**Protein content of uninduced Trypanosoma brucei bloodstream-form cells carrying an inducible CARP3 RNAi construct (1 to 162 of 3892)**

These are cultured bloodstream-form Trypanosoma brucei (MiTat 1.2 13-90 background) carrying a tetracycline-inducible RNAi construct against CARP3. They were grown without tetracycline, so CARP3 is not knocked down. CARP3 is a trypanosome-specific protein at the flagellar tip that binds and controls the level of several adenylate cyclases, the enzymes that make cAMP.

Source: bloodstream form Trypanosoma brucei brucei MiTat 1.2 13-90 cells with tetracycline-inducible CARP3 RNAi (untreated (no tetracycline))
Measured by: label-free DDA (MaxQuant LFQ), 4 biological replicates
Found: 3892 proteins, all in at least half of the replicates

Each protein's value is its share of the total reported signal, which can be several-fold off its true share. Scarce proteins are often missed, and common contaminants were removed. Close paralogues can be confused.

Tb927.1.2400 (alpha tubulin) [Tb927.1.2340] [5.3%]
Tb927.1.2390 (beta tubulin) [Tb927.1.2330] [4.2%]
Tb927.10.5620 (fructose-bisphosphate aldolase, glycosomal) [Tb927.10.5620:mRNA-p1] [2.4%]
Tb927.10.2110 (elongation factor 1-alpha) [Tb927.10.2110:mRNA-p1] [2.3%]
Tb927.6.4300 (glyceraldehyde 3-phosphate dehydrogenase, glycosomal) [Tb927.6.4300:mRNA-p1] [1.9%]
Tb927.11.11330 (heat shock protein 70) [Tb927.11.11330:mRNA-p1] [1.8%]
Tb927.10.10960 (heat shock protein, putative) [Tb927.10.10960:mRNA-p1] [1.7%]
Tb927.10.2890 (enolase) [Tb927.10.2890:mRNA-p1] [1.6%]
Tb927.10.4570 (elongation factor 2) [Tb927.10.4570:mRNA-p1] [1.5%]
Tb927.11.7510 (luminal binding protein 1 (BiP), putative) [Tb927.11.7510:mRNA-p1] [1%]
Tb927.10.2010 (hexokinase) [Tb927.10.2010:mRNA-p1] [0.96%]
Tb927.8.5010 (Paraflagellar rod protein 2-5) [Tb927.8.5010:mRNA-p1] [0.9%]
Tb927.3.4330 (Paraflagellar rod protein 1-5) [Tb927.3.4330:mRNA-p1] [0.85%]
Tb927.3.3270 (ATP-dependent 6-phosphofructokinase, glycosomal) [Tb927.3.3270:mRNA-p1] [0.77%]
Tb927.9.12630 (glycerol kinase, glycosomal) [Tb927.9.12630:mRNA-p1] [0.74%]
Tb927.9.13920 (kinetoplastid membrane protein 11-1) [Tb927.9.13920:mRNA-p1] [0.7%]
Tb927.11.880 (cyclophilin a) [Tb927.11.880:mRNA-p1] [0.69%]
Tb927.10.6510 (chaperonin HSP60, mitochondrial precursor) [Tb927.10.6510:mRNA-p1] [0.64%]
Tb927.4.5010 (calreticulin, putative) [Tb927.4.5010:mRNA-p1] [0.63%]
Tb927.10.14140 (pyruvate kinase 1) [Tb927.10.14140:mRNA-p1] [0.62%]
Tb927.10.6050 (clathrin heavy chain) [Tb927.10.6050:mRNA-p1] [0.6%]
Tb927.9.6250 (arginine kinase) [Tb927.9.6250:mRNA-p1] [0.57%]
Tb10.v4.0052 (microtubule-associated protein 2) [0.54%]
Tb927.10.14730 (chaperone protein DnaJ, putative) [Tb927.10.14730:mRNA-p1] [0.5%]
Tb927.1.700 (phosphoglycerate kinase) [Tb927.1.700:mRNA-p1] [0.46%]
Tb927.1.2550 (histone H3, putative) [Tb927.1.2550:mRNA-p1] [0.43%]
Tb927.4.1300 (amidinotransferase, putative) [Tb927.4.1300:mRNA-p1] [0.43%]
Tb927.6.3800 (heat shock 70 kDa protein, mitochondrial precursor, putative) [Tb927.6.3800:mRNA-p1] [0.42%]
Tb927.8.3530 (glycerol-3-phosphate dehydrogenase) [Tb927.8.3530:mRNA-p1] [0.42%]
Tb927.11.11370 (receptor for activated C kinase 1) [Tb927.11.11370:mRNA-p1] [0.41%]
Tb927.9.11600 (glycosomal membrane protein) [Tb927.9.11600:mRNA-p1] [0.39%]
Tb927.10.8230 (protein disulfide isomerase 2) [Tb927.10.8230:mRNA-p1] [0.38%]
Tb927.10.12710 (heat shock protein 110, putative) [Tb927.10.12710:mRNA-p1] [0.36%]
Tb927.11.13050 (calmodulin) [Tb927.11.13050:mRNA-p1] [0.34%]
Tb927.11.13190 (elongation factor 1 gamma, putative) [Tb927.11.13190:mRNA-p1] [0.34%]
Tb927.9.10770 (polyadenylate-binding protein 2) [Tb927.9.10770:mRNA-p1] [0.33%]
Tb927.9.5860 (tryparedoxin peroxidase) [Tb927.9.5860:mRNA-p1] [0.33%]
Tb927.10.16100 (FK506-binding protein (FKBP)-type peptidyl-prolyl isomerase, putative) [Tb927.10.16100:mRNA-p1] [0.32%]
Tb927.9.8880 (actin B) [Tb927.9.8880:mRNA-p1] [0.32%]
Tb927.4.3590 (translation elongation factor 1-beta, putative) [Tb927.4.3590:mRNA-p1] [0.32%]
Tb927.3.5050 (60S ribosomal protein L4) [Tb927.3.5050:mRNA-p1] [0.31%]
Tb927.7.2940 (histone H2A, putative) [Tb927.7.2940:mRNA-p1] [0.31%]
Tb927.10.5810 (The ARF-like 2 binding protein BART, putative) [Tb927.10.5810:mRNA-p1] [0.31%]
Tb927.11.16130 (nucleoside diphosphate kinase) [Tb927.11.16130:mRNA-p1] [0.29%]
Tb927.1.3830 (glucose-6-phosphate isomerase, glycosomal) [Tb927.1.3830:mRNA-p1] [0.29%]
Tb927.11.9590 (S-adenosylhomocysteine hydrolase, putative) [Tb927.11.9590:mRNA-p1] [0.27%]
Tb927.11.2610 (hypothetical protein, conserved) [Tb927.11.2610:mRNA-p1] [0.27%]
Tb927.10.10590 (histone H2B, putative) [Tb927.10.10590:mRNA-p1] [0.26%]
Tb927.4.2040 (DNA/RNA-binding protein Alba 3) [Tb927.4.2040:mRNA-p1] [0.25%]
Tb927.9.2470 (nucleolar protein) [Tb927.9.2470:mRNA-p1] [0.25%]
Tb927.9.4680 (Eukaryotic initiation factor 4A-1) [Tb927.9.4680:mRNA-p1] [0.25%]
Tb927.11.740 (eukaryotic translation initiation factor 5A) [Tb927.11.740:mRNA-p1] [0.24%]
Tb927.7.3550 (cytoskeleton associated protein, putative) [Tb927.7.3550:mRNA-p1] [0.24%]
Tb927.5.1810 (lysosomal/endosomal membrane protein p67) [Tb927.5.1810:mRNA-p1] [0.24%]
Tb927.3.3450 (ADP-ribosylation factor-like protein 3, putative) [Tb927.3.3450:mRNA-p1] [0.24%]
Tb927.11.3250 (dynein heavy chain, putative) [Tb927.11.3250:mRNA-p1] [0.24%]
Tb927.11.17000 (AIR9-like protein) [Tb927.11.17000:mRNA-p1] [0.24%]
Tb927.11.3650 (adenylosuccinate synthetase, putative) [Tb927.11.3650:mRNA-p1] [0.24%]
Tb927.9.12650 (ubiquitin-activating enzyme E1, putative) [Tb927.9.12650:mRNA-p1] [0.23%]
Tb927.11.5520 (triosephosphate isomerase) [Tb927.11.5520:mRNA-p1] [0.23%]
Tb927.11.2060 (60S acidic ribosomal protein P0, putative) [Tb927.11.2060:mRNA-p1] [0.23%]
Tb927.11.13500 [Tb927.11.13500:mRNA-p1] [0.23%]
Tb927.11.14130 (ribosomal protein L18, putative) [Tb927.11.14130:mRNA-p1] [0.22%]
Tb927.10.15760 (hypothetical protein, conserved) [Tb927.10.15760:mRNA-p1] [0.22%]
Tb927.5.4260 (histone H4, putative) [Tb927.5.4260:mRNA-p1] [0.22%]
Tb927.11.10910 (40S ribosomal protein SA, putative) [Tb927.11.10910:mRNA-p1] [0.21%]
Tb927.10.9570 (paraflagellar rod component, putative) [Tb927.10.9570:mRNA-p1] [0.21%]
Tb927.3.930 (dynein heavy chain, putative) [Tb927.3.930:mRNA-p1] [0.21%]
Tb927.11.13007 (ubiquitin-60S ribosomal protein L40) [Tb927.11.13007:mRNA-p1] [0.2%]
Tb927.10.5770 (Valosin-containing protein) [Tb927.10.5770:mRNA-p1] [0.19%]
Tb927.11.7170 (seryl-tRNA synthetase) [Tb927.11.7170:mRNA-p1] [0.19%]
Tb927.7.2650 (hypothetical protein, conserved) [Tb927.7.2650:mRNA-p1] [0.19%]
Tb927.4.1800 (Mitochondrial ribosomal protein L3) [Tb927.4.1800:mRNA-p1] [0.19%]
Tb927.10.11300 (paraflagellar rod component, putative) [Tb927.10.11300:mRNA-p1] [0.19%]
Tb927.3.3780 (tryparedoxin 1a, putative) [Tb927.3.3780:mRNA-p1] [0.18%]
Tb927.11.2650 (heat shock protein 84, putative) [Tb927.11.2650:mRNA-p1] [0.18%]
Tb927.8.6660 (paraflagellar rod component, putative) [Tb927.8.6660:mRNA-p1] [0.18%]
Tb927.2.5160 (chaperone protein DnaJ, putative) [Tb927.2.5160:mRNA-p1] [0.18%]
Tb927.3.2960 (inosine-adenosine-guanosine-nucleosidehydrolase) [Tb927.3.2960:mRNA-p1] [0.18%]
Tb927.8.2280 (Present in the outer mitochondrial membrane proteome 39-4) [Tb927.8.2280:mRNA-p1] [0.18%]
Tb927.3.2230 (succinyl-CoA synthetase alpha subunit, putative) [Tb927.3.2230:mRNA-p1] [0.17%]
Tb927.10.14710 (40S ribosomal protein S2, putative) [Tb927.10.14710:mRNA-p1] [0.17%]
Tb927.9.3990 (ribosomal protein S7, putative) [Tb927.9.3990:mRNA-p1] [0.17%]
Tb927.3.4720 (dynamin-1-like protein) [Tb927.3.4720:mRNA-p1] [0.17%]
Tb927.8.4430 (uridine phosphorylase) [Tb927.8.4430:mRNA-p1] [0.17%]
Tb927.11.9860 (EF-hand domain pair, putative) [Tb927.11.9860:mRNA-p1] [0.17%]
Tb927.11.7380 (glycerol-3-phosphate dehydrogenase (FAD-dependent), mitochondrial) [Tb927.11.7380:mRNA-p1] [0.17%]
Tb927.7.1340 (10 kDa heat shock protein, putative) [Tb927.7.1340:mRNA-p1] [0.16%]
Tb927.10.10140 (paraflagellar rod component, putative) [Tb927.10.10140:mRNA-p1] [0.16%]
Tb927.8.1870 (Golgi/lysosome glycoprotein 1) [Tb927.8.1870:mRNA-p1] [0.16%]
Tb927.3.3580 (heat shock protein 90, putative) [Tb927.3.3580:mRNA-p1] [0.15%]
Tb927.11.1090 (calpain-like protein, putative) [Tb927.11.1090:mRNA-p1] [0.15%]
Tb927.11.9710 (60S ribosomal protein L10a, putative) [Tb927.11.9710:mRNA-p1] [0.15%]
Tb927.11.6870 (14-3-3 protein 2) [Tb927.11.6870:mRNA-p1] [0.15%]
Tb927.8.8330 (cysteine peptidase, putative) [Tb927.8.8330:mRNA-p1] [0.15%]
Tb927.10.3990 [Tb927.10.3990:mRNA-p1] [0.15%]
Tb927.10.5840 (translation elongation factor 1-beta, putative) [Tb927.10.5840:mRNA-p1] [0.15%]
Tb927.9.7520 (hypothetical protein, conserved) [Tb927.9.7520:mRNA-p1] [0.15%]
Tb927.5.2940 (stress-induced protein sti1, putative) [Tb927.5.2940:mRNA-p1] [0.15%]
Tb927.10.6070 (universal minicircle sequence binding protein 1) [Tb927.10.6070:mRNA-p1] [0.15%]
Tb927.9.11270 (t- complex protein 1 (eta subunit), putative) [Tb927.9.11270:mRNA-p1] [0.14%]
Tb11.v5.0501 (40S ribosomal protein S3A, putative) [Tb11.v5.0501.1-p1] [0.14%]
Tb927.10.16120 (inosine-5-monophosphate dehydrogenase) [Tb927.10.16120:mRNA-p1] [0.14%]
Tb927.9.15170 (60S ribosomal protein L5, putative) [Tb927.9.15170:mRNA-p1] [0.14%]
Tb927.11.8970 (ribose 5-phosphate isomerase, putative) [Tb927.11.8970:mRNA-p1] [0.14%]
Tb927.10.7930 (2,3-bisphosphoglycerate-independent phosphoglycerate mutase) [Tb927.10.7930:mRNA-p1] [0.14%]
Tb927.5.1110 (60S ribosomal protein L8, putative) [Tb927.5.1110:mRNA-p1] [0.14%]
Tb927.4.2070 (antigenic protein, putative) [Tb927.4.2070:mRNA-p1] [0.14%]
Tb927.11.1900 (T-complex protein 1, beta subunit, putative) [Tb927.11.1900:mRNA-p1] [0.14%]
Tb927.10.5370 (40S ribosomal protein S10, putative) [Tb927.10.5370:mRNA-p1] [0.14%]
Tb927.8.5460 (Flagellar calcium-binding 44 kDa protein) [Tb927.8.5460:mRNA-p1] [0.14%]
Tb927.11.14020 (nuclear RNA binding domain 2) [Tb927.11.14020:mRNA-p1] [0.14%]
Tb927.10.5340 (40S ribosomal protein S18, putative) [Tb927.10.5340:mRNA-p1] [0.14%]
Tb927.3.3560 (U-box domain containing protein, putative) [Tb927.3.3560:mRNA-p1] [0.14%]
Tb927.2.4210 (Phosphoenolpyruvate carboxykinase) [Tb927.2.4210:mRNA-p1] [0.14%]
Tb927.7.4520 (Thioredoxin-like, putative) [Tb927.7.4520:mRNA-p1] [0.13%]
Tb927.11.15370 (Importin subunit beta-4, putative) [Tb927.11.15370:mRNA-p1] [0.13%]
Tb927.11.4700 (prostaglandin f synthase) [Tb927.11.4700:mRNA-p1] [0.13%]
Tb927.7.710 (heat shock 70 kDa protein, putative) [Tb927.7.710:mRNA-p1] [0.13%]
Tb927.6.5070 (hypothetical protein, conserved) [Tb927.6.5070:mRNA-p1] [0.13%]
Tb927.8.1110 (40S ribosomal protein S9, putative) [Tb927.8.1110:mRNA-p1] [0.13%]
Tb927.10.3210 (delta-1-pyrroline-5-carboxylate dehydrogenase, putative) [Tb927.10.3210:mRNA-p1] [0.13%]
Tb927.7.3330 (Flagellar attachment zone protein 10) [Tb927.7.3330:mRNA-p1] [0.13%]
Tb927.8.3150 (T-complex protein 1, gamma subunit, putative) [Tb927.8.3150:mRNA-p1] [0.13%]
Tb927.11.2430 (Cytoplasmic dynein 2 heavy chain (DYNC2H2), putative) [Tb927.11.2430:mRNA-p1] [0.13%]
Tb927.10.14800 (mitogen-activated protein kinase 9, putative) [Tb927.10.14800:mRNA-p1] [0.13%]
Tb927.8.6760 (translationally-controlled tumor protein homolog, putative) [Tb927.8.6760:mRNA-p1] [0.13%]
Tb927.3.1120 (GTP-binding nuclear protein rtb2, putative) [Tb927.3.1120:mRNA-p1] [0.13%]
Tb927.7.1750 (60S ribosomal protein L7, putative) [Tb927.7.1750:mRNA-p1] [0.12%]
Tb927.11.760 (protein phosphatase 2C, putative) [Tb927.11.760:mRNA-p1] [0.12%]
Tb927.10.6880 (glyceraldehyde 3-phosphate dehydrogenase, cytosolic) [Tb927.10.6880:mRNA-p1] [0.12%]
Tb927.4.560 (Cytoplasmic dynein 2 heavy chain (DYNC2H1), putative) [0.12%]
Tb927.8.1990 (peroxidoxin) [Tb927.8.1990:mRNA-p1] [0.12%]
Tb927.9.13380 (Autophagy-related protein 24) [Tb927.9.13380:mRNA-p1] [0.12%]
Tb927.3.2600 (ATP-dependent DEAD/H RNA helicase, putative) [Tb927.3.2600:mRNA-p1] [0.12%]
Tb927.10.8190 (T-complex protein 1, theta subunit, putative) [Tb927.10.8190:mRNA-p1] [0.12%]
Tb927.4.2450 (protein disulfide isomerase 1) [Tb927.4.2450:mRNA-p1] [0.12%]
Tb927.4.2740 (p25-alpha, putative) [Tb927.4.2740:mRNA-p1] [0.12%]
Tb927.2.4590 (branched-chain amino acid aminotransferase, putative) [Tb927.2.4590:mRNA-p1] [0.12%]
Tb927.11.4300 (60S ribosomal protein L18, putative) [Tb927.11.4300:mRNA-p1] [0.12%]
Tb927.11.550 (Suppressor of clathrin deficiency 6, putative) [Tb927.11.550:mRNA-p1] [0.11%]
Tb927.11.14250 (T-complex protein 1, epsilon subunit, putative) [Tb927.11.14250:mRNA-p1] [0.11%]
Tb927.8.2540 (3-ketoacyl-CoA thiolase) [Tb927.8.2540:mRNA-p1] [0.11%]
Tb927.1.120 (retrotransposon hot spot protein 4 (RHS4), putative) [0.11%]
Tb927.4.2080 (Coiled-coil and C2 domain-containing protein) [Tb927.4.2080:mRNA-p1] [0.11%]
Tb927.10.13517 (40S ribosomal protein S27-like, putative) [Tb927.10.13517:mRNA-p1] [0.11%]
Tb927.11.6200 (60S ribosomal protein L28, putative) [Tb927.11.6200:mRNA-p1] [0.11%]
Tb927.11.9530 (14-3-3 protein 1) [Tb927.11.9530:mRNA-p1] [0.11%]
Tb927.10.7090 (Alternative oxidase, mitochondrial) [Tb927.10.7090:mRNA-p1] [0.11%]
Tb927.10.12820 (hypothetical protein, conserved) [Tb927.10.12820:mRNA-p1] [0.11%]
Tb927.11.4610 (protein kinase A regulatory subunit) [Tb927.11.4610:mRNA-p1] [0.11%]
Tb927.10.12890 (bifunctional aminoacyl-tRNA synthetase, putative) [Tb927.10.12890:mRNA-p1] [0.11%]
Tb927.10.6060 (universal minicircle sequence binding protein 2) [Tb927.10.6060:mRNA-p1] [0.11%]
Tb927.10.1060 (T-complex protein 1, delta subunit, putative) [Tb927.10.1060:mRNA-p1] [0.11%]
Tb927.11.3600 (40S ribosomal protein S4, putative) [Tb927.11.3600:mRNA-p1] [0.11%]
Tb927.5.1000 (ubiquitin-conjugating enzyme E2, putative) [Tb927.5.1000:mRNA-p1] [0.11%]
Tb927.10.560 (40S ribosomal proteins S11, putative) [Tb927.10.560:mRNA-p1] [0.11%]
Tb927.11.6590 (metallo-peptidase, Clan MF, Family M17) [Tb927.11.6590:mRNA-p1] [0.11%]
Tb927.7.2370 (40S ribosomal protein S15, putative) [Tb927.7.2370:mRNA-p1] [0.11%]
Tb927.9.6070 (40S ribosomal protein S3, putative) [Tb927.9.6070:mRNA-p1] [0.11%]
Tb927.10.1170 (intraflagellar transport protein 172) [Tb11.0560] [0.11%]
Tb927.3.3320 (60S ribosomal protein L13, putative) [Tb927.3.3320:mRNA-p1] [0.11%]

Bloodstream forms depend on glycolysis, much of which runs inside glycosomes, and glycosomal aldolase, GAPDH, hexokinase, phosphofructokinase and glycerol kinase rank high alongside tubulins, paraflagellar rod proteins and chaperones. Values are each protein's percentage share of the total measured protein signal, not absolute amounts. Proteins were matched against the reference strain TREU927, so the variant surface glycoprotein that coats these cells may not be represented.